Title: GIT1 (ARF GTPase-activating protein GIT1) in Homo sapiens (entries 1 to 245 of 735)

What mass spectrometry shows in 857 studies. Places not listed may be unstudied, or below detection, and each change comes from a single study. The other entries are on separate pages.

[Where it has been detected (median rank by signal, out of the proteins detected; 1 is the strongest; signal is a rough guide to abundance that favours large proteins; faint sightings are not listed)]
medulla oblongata | #320 of 2900 (1 study)
CA1 region of hippocampus | #520 of 5300 (1 study)
hippocampal graft (Homo sapiens with Mus musculus) | #630 of 7600 (1 study)
perirhinal cortex | #520 of 4900 (1 study)
entorhinal cortex | #560 of 4800 (1 study)
temporal cortex | #650 of 4800 (2 studies, 480 to 810)
hippocampus | #670 of 4100 (4 studies, 510 to 780)
COR-L24 cells | #1000 of 8500 (1 study)
motor cortex | #680 of 3000 (1 study)
LS180 cells | #1300 of 11000 (1 study)
KBM-7 cells | #1100 of 7500 (1 study)
iPSC-derived retinal pigment epithelium | #1100 of 7600 (1 study)
cerebral cortex | #990 of 5500 (5 studies, 690 to 1600)
GSC456 glioblastoma stem cells | #1100 of 7000 (1 study)
parietal cortex | #830 of 3700 (1 study)
prefrontal cortex | #980 of 5000 (2 studies, 960 to 1000)
urothelial cells | #1200 of 7500 (1 study)
medulloblastoma tumor | #1300 of 8300 (1 study)
cortical organoids | #1000 of 4900 (4 studies, 410 to 1200)
urothelial cells (Homo sapiens with BK polyomavirus) | #1300 of 7500 (1 study)
T-ALL cells | #1300 of 7500 (1 study)
medulloblastoma | #1300 of 7700 (2 studies, 1200 to 1300)
temporal lobe | #950 of 3800 (1 study)
endothelial cells | #1000 of 4300 (1 study)
Ewing sarcoma cells | #1400 of 7300 (1 study)
memory T cells | #1200 of 5500 (1 study)
pheochromocytoma cells | #970 of 3600 (1 study)
renal proximal tubular epithelial cells | #1400 of 7500 (1 study)
occipital cortex | #1000 of 3800 (1 study)
renal proximal tubular epithelial cells (Homo sapiens with BK polyomavirus) | #1400 of 7500 (1 study)
platelets | #940 of 3300 (6 studies, 670 to 1400)
RS4;11 cells | #1300 of 5800 (1 study)
midbrain organoids | #1100 of 4400 (2 studies)
frontal lobe | #910 of 3000 (1 study)
cortical plate | #850 of 2600 (1 study)
giant cell tumor of bone cells | #1400 of 7000 (1 study)
middle temporal gyrus | #970 of 3200 (1 study)
naive T cells | #1200 of 5400 (1 study)
blood platelets | #870 of 2600 (4 studies, 760 to 1000)
kidney tubules | #1200 of 5000 (1 study)
TT cells | #1600 of 8100 (1 study)
Merkel cell carcinoma xenograft tumor (Homo sapiens with Mus musculus) | #1800 of 11000 (1 study)
brain | #1200 of 4500 (4 studies, 1100 to 2000)
UPMD2 cells | #1000 of 3200 (1 study)
substantia nigra | #1300 of 5000 (2 studies, 1200 to 1400)
bone marrow mesenchymal stem cells | #1500 of 7100 (1 study)
pluripotent stem cell-derived neurons | #1200 of 4100 (1 study)
iPSC-derived dopaminergic neurons | #1700 of 8800 (1 study)
sensorimotor cortex | #1100 of 3200 (1 study)
CD4+ T cells | #1700 of 7700 (3 studies, 1200 to 4800)
CD34+ hematopoietic stem/progenitor cells | #1600 of 7000 (1 study)
olfactory bulb | #1000 of 2700 (1 study)
ME-1 cells | #1500 of 5800 (1 study)
glioblastoma tumor | #1100 of 3100 (1 study)
cardiac organoids | #1600 of 6600 (1 study)
white matter | #1200 of 3600 (3 studies, 680 to 1200)
lymphoma cell lines | #1900 of 9100 (1 study)
oral squamous cell carcinoma | #1300 of 4600 (1 study)
iPSC-derived myoblasts | #1500 of 5700 (1 study)
pancreatic neuroendocrine neoplasm | #1700 of 7000 (1 study)
synovial membrane | #1700 of 7000 (1 study)
meninges | #1100 of 3100 (1 study)
induced neurons | #1700 of 6700 (4 studies, 1200 to 1800)
A549-hACE2 cells (Homo sapiens with Severe acute respiratory syndrome coronavirus 2) | #1700 of 6700 (1 study)
endothelial colony forming cells | #1900 of 8300 (1 study)
bronchial epithelial cells (Homo sapiens with Severe acute respiratory syndrome-related coronavirus) | #1500 of 5400 (1 study)
92-1 cells | #1100 of 2900 (1 study)
SET-2 cells | #1600 of 5900 (1 study)
MD55A3 cells | #1800 of 7700 (1 study)
H9 embryonic stem cells | #1400 of 4600 (1 study)
UPMM3 cells | #1200 of 3200 (1 study)
A431/CCKBR cells | #1300 of 3500 (1 study)
anterior lens capsule | #1600 of 5500 (1 study)
brain microvascular endothelial cells | #1500 of 4900 (5 studies, 1400 to 2500)
dentate gyrus | #1500 of 4900 (1 study)
iPSC-derived astrocytes | #1800 of 6900 (3 studies, 1200 to 3100)
A549-hACE2 cells | #1800 of 6700 (1 study)
MOLT-4 cells | #1600 of 5600 (2 studies, 1200 to 2000)
iPSC-derived neural cells | #2000 of 8300 (1 study)
RCC4 cells | #1700 of 6300 (1 study)
osteosarcoma cells | #1800 of 7100 (1 study)
UPMM2 cells | #1200 of 3000 (1 study)
LX-2 cells | #1900 of 7300 (2 studies, 1500 to 2300)
iPSC-derived cortical neurons | #1700 of 5500 (2 studies, 500 to 2800)
mature monocyte-derived dendritic cells (Homo sapiens with human herpesvirus 2) | #1400 of 3800 (1 study)
MRC-5 cells | #1700 of 5900 (1 study)
bronchial epithelial cells (Homo sapiens with Severe acute respiratory syndrome coronavirus 2) | #1700 of 5400 (1 study)
iPSC-derived endothelial cells | #1900 of 6700 (1 study)
THP-1 macrophages (Homo sapiens with Vaccinia virus) | #1900 of 7200 (1 study)
cortical neurons | #1100 of 2200 (1 study)
frontal cortex | #1400 of 3900 (4 studies, 400 to 1700)
A549 cells (Homo sapiens with Severe acute respiratory syndrome coronavirus 2) | #1500 of 4500 (3 studies, 330 to 2800)
iPSC-derived neurons | #1900 of 6900 (5 studies, 1700 to 2500)
brain organoids (Homo sapiens with Oropouche virus) | #1700 of 5200 (1 study)
Ewing sarcoma xenograft tumors (Homo sapiens with Mus musculus) | #1700 of 5600 (1 study)
KG-1a cells | #1800 of 6000 (1 study)
monocytes | #1400 of 3900 (1 study)
NALM-6 cells | #2100 of 8100 (1 study)
peripheral blood mononuclear cells | #1800 of 6100 (4 studies, 1200 to 2900)
regulatory T cells | #1300 of 3100 (1 study)
transplanted colon organoids | #1600 of 4700 (1 study)
osteoblasts | #2000 of 7100 (1 study)
cardiac endothelial cells | #2200 of 8400 (1 study)
kidney tubular epithelial cells | #2300 of 9200 (1 study)
KCNR cells | #2200 of 8700 (1 study)
SK-BR-3 cells | #1800 of 5700 (2 studies, 1300 to 2200)
lung endothelial cells | #2200 of 8500 (1 study)
EOL-1 cells | #1800 of 5900 (1 study)
high-grade glioma | #1400 of 3500 (2 studies, 1200 to 1600)
blood serum | #880 of 1300 (1 study)
CD8+ CAR-T cells | #1900 of 6400 (1 study)
22Rv1 cells | #1700 of 5100 (8 studies, middle half 1400 to 2400)
conventional CD4+ T cells | #1300 of 3000 (1 study)
kidney endothelial cells | #2200 of 8500 (1 study)
SH-SY5Y cells | #2100 of 7300 (14 studies, middle half 1300 to 2600)
A549-ACE2 cells (Homo sapiens with Severe acute respiratory syndrome coronavirus 2) | #1800 of 5700 (3 studies, 1500 to 3300)
IGROV1 cells | #1800 of 5200 (1 study)
A549 cells (Homo sapiens with Influenza B virus) | #1800 of 5300 (1 study)
SeAx cells | #1400 of 3500 (1 study)
cerebellum | #1500 of 3700 (5 studies, 860 to 1700)
OCI-AML2 cells | #1800 of 5200 (2 studies)
SW1463 cells | #2300 of 8600 (1 study)
VCaP cells | #2000 of 6300 (2 studies, 1700 to 2300)
JeKo-1 cells | #1800 of 5500 (1 study)
Mast97 cells | #2300 of 8700 (1 study)
A375 cells | #1900 of 6000 (13 studies, middle half 1900 to 2400)
ventricular zone | #1300 of 2600 (1 study)
differentiated neural progenitor cells | #1900 of 5900 (1 study)
NB4 cells | #2000 of 6000 (1 study)
1321N1 cells | #2600 of 11000 (1 study)
A549-ACE2 cells (Homo sapiens with Severe acute respiratory syndrome-related coronavirus) | #1900 of 5700 (1 study)
MRC-5 cells (Homo sapiens with Simian adenovirus Y25 with Severe acute respiratory syndrome coronavirus 2) | #2000 of 5900 (1 study)
EA.hy926 cells | #2300 of 7900 (2 studies, 1300 to 3200)
dorsolateral prefrontal cortex | #1400 of 2800 (1 study)
SK-MEL-28 cells | #2700 of 11000 (1 study)
NB1 cells | #2300 of 8300 (2 studies, 2100 to 2600)
skin tumor | #2100 of 6500 (1 study)
B cells | #1800 of 4900 (2 studies, 1600 to 1900)
Jurkat cells | #2000 of 6300 (16 studies, middle half 1800 to 2600)
KG-1 cells | #2000 of 6000 (1 study)
neural stem cells | #2400 of 8400 (2 studies, 1700 to 3000)
tumor | #2000 of 6200 (1 study)
HEL92.1.7 cells | #2000 of 5800 (1 study)
glioblastoma cells | #2100 of 6800 (4 studies, 1900 to 3100)
A549-ACE2 cells | #2000 of 5700 (3 studies, 1600 to 3300)
Ishikawa cells | #2100 of 6800 (1 study)
brain endothelial cells | #2400 of 8500 (1 study)
MNT-1 cells | #2000 of 5800 (2 studies, 1700 to 2200)
HL-60 cells | #1900 of 5300 (5 studies, 1100 to 2800)
stem cell-derived cerebral organoids | #2000 of 5600 (1 study)
MAST109 cells | #2500 of 8700 (1 study)
mobilized peripheral blood CD34+ cells | #2400 of 8300 (1 study)
fibroblasts (Homo sapiens with Murine respirovirus) | #2200 of 7300 (1 study)
dermal lymphatic endothelial cells | #1800 of 4600 (1 study)
monocyte-derived mature dendritic cells (Homo sapiens with Human alphaherpesvirus 2) | #1600 of 3900 (1 study)
LP-1 cells | #2400 of 8100 (1 study)
OCI-Ly1 cells | #2400 of 7900 (1 study)
esophagus | #2000 of 5800 (3 studies, 2000 to 2500)
RPE1 cells | #1800 of 4600 (3 studies, 1600 to 3300)
U251 cells | #2000 of 5400 (3 studies, 1600 to 2400)
SEM cells | #2400 of 8100 (1 study)
HCCLM3 cells | #2000 of 5800 (1 study)
cerebral organoids | #2100 of 6100 (7 studies, 1500 to 2400)
coronary artery endothelial cells | #1800 of 4700 (3 studies, 1400 to 2400)
induced pluripotent stem cells | #2400 of 7700 (15 studies, middle half 1800 to 2500)
K029A cells | #2200 of 6600 (1 study)
iPSC-derived astrocytes (Homo sapiens with JC polyomavirus) | #2300 of 7600 (1 study)
bronchial epithelial cells | #1800 of 4600 (2 studies, 1400 to 2200)
Kasumi-1 cells | #1800 of 4500 (3 studies, 1400 to 2300)
keratinocytes | #1800 of 4300 (3 studies, 1300 to 2200)
iPSC-derived midbrain dopaminergic neurons | #2200 of 6800 (2 studies, 1700 to 2800)
GP2d cells | #2100 of 6200 (1 study)
embryoid bodies | #2300 of 7200 (1 study)
monocyte-derived mature dendritic cells | #1700 of 3900 (1 study)
liver endothelial cells | #2500 of 8400 (1 study)
SK-N-SH cells (Homo sapiens with West Nile virus) | #1500 of 3200 (1 study)
placenta barrier model | #2300 of 7000 (1 study)
NCI-H660 cells | #2600 of 9500 (1 study)
SK-N-SH cells (Homo sapiens with Japanese encephalitis virus) | #1500 of 3200 (1 study)
AML blasts | #2100 of 5800 (2 studies)
T cells | #1700 of 3900 (6 studies, 540 to 2300)
epidermis | #1300 of 2400 (2 studies, 1300 to 1400)
SKM-1 cells | #2100 of 6000 (1 study)
monocyte-derived mature dendritic cells (Homo sapiens with Human alphaherpesvirus 1) | #1700 of 3900 (1 study)
blood | #1600 of 3400 (1 study)
QBI-293 cells | #2300 of 7000 (1 study)
MelJuSo cells | #2000 of 5000 (2 studies, 1900 to 2000)
KARPAS-45 cells | #1600 of 3400 (1 study)
prostate cancer cells | #2500 of 8400 (2 studies, 2300 to 2700)
LS1034 cells | #2500 of 7900 (1 study)
HUVEC-CS cells | #2100 of 5900 (1 study)
THP-1 macrophages | #2000 of 5200 (6 studies, 1600 to 3200)
HUVEC | #2400 of 7500 (4 studies, 1400 to 3500)
GAMG cells | #2300 of 7000 (2 studies, 2100 to 2500)
tonsil | #2000 of 5000 (1 study)
CHME3 cells | #1700 of 3800 (1 study)
mature monocyte-derived dendritic cells (Homo sapiens with human herpesvirus 1) | #1700 of 3800 (1 study)
B-ALL cells | #1200 of 1800 (1 study)
iPSC-derived neuronal cells | #2500 of 7600 (1 study)
HCT116 cells | #2100 of 5800 (27 studies, middle half 1800 to 2900)
A549 cells | #2300 of 6500 (22 studies, middle half 2000 to 2700)
RKO cells | #2300 of 6500 (6 studies, 1600 to 3000)
MV4-11 cells | #2400 of 7000 (4 studies, 1900 to 2900)
sperm | #1900 of 4500 (6 studies, 1100 to 3400)
kidney organoids | #1700 of 3500 (1 study)
N/TERT keratinocytes | #2000 of 4700 (1 study)
HD-MB03 cells | #1900 of 4300 (2 studies, 1700 to 2100)
cancer cell lines | #2400 of 6900 (2 studies, 1100 to 3700)
colon goblet cells | #2400 of 6800 (1 study)
SK-N-BE(2) cells (Homo sapiens with Human alphaherpesvirus 3) | #2100 of 5600 (1 study)
blood outgrowth endothelial cells | #2600 of 8300 (1 study)
MOLT-16 cells | #1700 of 3400 (1 study)
UM-UC-3 cells | #2100 of 5200 (1 study)
ML-2 cells | #2200 of 5800 (1 study)
PL-21 cells | #2200 of 5700 (1 study)
MOLM-13 cells | #2200 of 5800 (3 studies, 1600 to 3800)
WM239A cells | #2400 of 7200 (1 study)
U-87 MG cells | #2600 of 7900 (2 studies, 2500 to 2700)
ChiPS4 cells | #1800 of 3900 (1 study)
SK-N-SH cells | #1700 of 3300 (1 study)
RC-K8 cells | #2600 of 7800 (1 study)
dermal microvascular endothelial cells | #2400 of 6700 (2 studies, 2300 to 2500)
SU-DIPGXIII cells | #1500 of 2600 (1 study)
internal thoracic artery endothelial cells | #1600 of 3000 (1 study)
U2OS cells | #2400 of 6700 (11 studies, middle half 1900 to 3400)
OE33 cells | #2000 of 4600 (2 studies, 1000 to 2900)
trophoblast stem cells | #1900 of 4400 (1 study)
colon cancer cells | #2300 of 6100 (1 study)
pericytes | #2400 of 6500 (1 study)
HaCaT cells | #2200 of 5800 (5 studies, 1700 to 2700)
KM12C cells | #2400 of 6800 (1 study)
OCI-AML5 cells | #2300 of 5900 (1 study)
umbilical vein endothelial cells | #2300 of 5900 (3 studies, 2100 to 2800)
CD4+ CAR-T cells | #2100 of 5100 (1 study)
SW480 cells | #2500 of 6900 (7 studies, 2300 to 4300)
SW48 cells | #1700 of 3400 (1 study)
leukemic stem/progenitor cells | #2600 of 7800 (1 study)
UT-7 cells | #2300 of 5900 (1 study)
lung tumor | #2400 of 6600 (3 studies, 2200 to 2800)
HEK293 cells | #2500 of 6800 (35 studies, middle half 1900 to 2800)
TEX cells | #2500 of 6800 (1 study)
LGG275 astrocytoma cells | #2200 of 5300 (1 study)
pericytes (Homo sapiens with Human immunodeficiency virus 1 with Severe acute respiratory syndrome coronavirus 2) | #2400 of 6500 (1 study)
hTERT RPE-1 cells | #2500 of 7100 (3 studies, 2000 to 2600)
subcutaneous adipose tissue | #2100 of 4800 (2 studies, 1700 to 2400)